**Saccharomyces cerevisiae UTR2 (Congo red hypersensitive protein 2) [P32623]**

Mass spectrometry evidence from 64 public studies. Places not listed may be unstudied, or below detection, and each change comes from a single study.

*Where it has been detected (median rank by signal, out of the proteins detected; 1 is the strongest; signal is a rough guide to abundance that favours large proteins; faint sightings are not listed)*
cultured cells | #1000 of 3300 (55 studies, middle half 820 to 1500)

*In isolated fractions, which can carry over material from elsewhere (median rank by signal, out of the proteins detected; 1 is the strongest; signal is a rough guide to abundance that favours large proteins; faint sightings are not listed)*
cultured cells, 6,000 g pellet | #280 of 4000 (1 study)
cultured cells, 12,000 g pellet | #290 of 3600 (1 study)
cultured cells, vacuoles | #260 of 2100 (1 study)
cultured cells, vacuolar membrane | #300 of 2600 (1 study)
cultured cells, 3,000 g pellet | #400 of 3900 (1 study)
cultured cells, 1,000 g pellet | #440 of 3900 (1 study)
cultured cells, insoluble fraction | #510 of 3300 (1 study)
cultured cells, 24,000 g pellet | #570 of 3400 (1 study)
cultured cells, carbonate-washed membranes | #540 of 2900 (1 study)

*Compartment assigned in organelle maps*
plasma membrane | yeast cells

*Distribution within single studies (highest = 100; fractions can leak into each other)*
fractions of cultured cells: carbonate-washed membranes 100, ER membranes, Rtn1 immunoisolation 99, crude membranes 44, whole 28
fractions of cultured cells: 50 kDa filter retentate 100, 100 kDa filter retentate 81
fractions of cultured cells: 6,000 g pellet 100, 3,000 g pellet 82, 12,000 g pellet 75, 1,000 g pellet 66, down to cytosol 5

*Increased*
42 °C for 30 min vs 25 °C [Saccharomyces cerevisiae cultures (total lysate)]: quantified only in 42 °C (n=3)
two-compartment scale-down system with glucose gradients vs single well-mixed chemostat [glucose-limited chemostat cultures of Saccharomyces cerevisiae CEN.PK113-7D]: 1.5x (n=18)
2 h recovery vs YPE growth, wild type [Saccharomyces cerevisiae cells]: 2.3x (n=3)
nocodazole mitotic arrest (90 min) vs early S-phase (30 min) after release from G1 [W303 Saccharomyces cerevisiae cells synchronized in G1 with alpha factor and released]: 1.4x (n=3)
pho81 deletion vs wild type, both under phosphate starvation [Saccharomyces cerevisiae W303-derived yeast cells]: 1.5x (n=3)

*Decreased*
tunicamycin (4 h) vs untreated [wild-type Saccharomyces cerevisiae cells grown in SCD medium]: 2.2x (n=4)
tunicamycin (4 h) vs untreated, in rpn4 deletion cells [wild-type Saccharomyces cerevisiae cells grown in SCD medium]: 2x (n=4)
ups1Δ vs wild type [Saccharomyces cerevisiae cells grown in synthetic complete glucose medium]: 1.5x (n=4)
Zeocin vs untreated, in wild-type cells [chromatin fraction of alpha-factor G1-arrested Saccharomyces cerevisiae cells]: 1.6x (n=3)
37 °C for 60 min vs 25 °C, Hsf1-depleted Msn2/4-deleted cells [Saccharomyces cerevisiae cells]: 2.2x (n=3)
GC7 vs no GC7, both in wild type under 6 h nitrogen starvation [Saccharomyces cerevisiae BY4741 yeast cells]: 1.7x (n=4)
spe1 deletion vs wild type, both under 6 h nitrogen starvation [Saccharomyces cerevisiae BY4741 yeast cells]: 2.4x (n=4)
ubc4 deletion vs wild type [exponentially growing Saccharomyces cerevisiae W303 cells in YEPD medium at 25 °C]: 1.4x (n=3)
41°C for 4 h vs 25°C, in wild-type [Saccharomyces cerevisiae BY4741 cells grown in YPD]: 1.8x (n=3)
8 mM DTT (2 h) vs untreated [whole-cell homogenate of Saccharomyces cerevisiae (strain SSY122) cells grown in SCD medium]: 1.6x (n=3)
2 ug/ml tunicamycin (3 h) vs untreated [whole-cell homogenate of Saccharomyces cerevisiae (strain SSY122) cells grown in SCD medium]: 1.9x (n=3)
ethanol vs glucose as carbon source, wild type [Saccharomyces cerevisiae cells]: quantified only in WT glucose (n=4)
prior heat shock vs no heat shock, 1 h glucose starvation with antimycin A [haploid Saccharomyces cerevisiae cells grown in SCD medium]: 7.3x (n=4)
37 °C vs 23 °C in wild type [mitochondria isolated from Saccharomyces cerevisiae YPH499 cells]: 2.7x (n=4)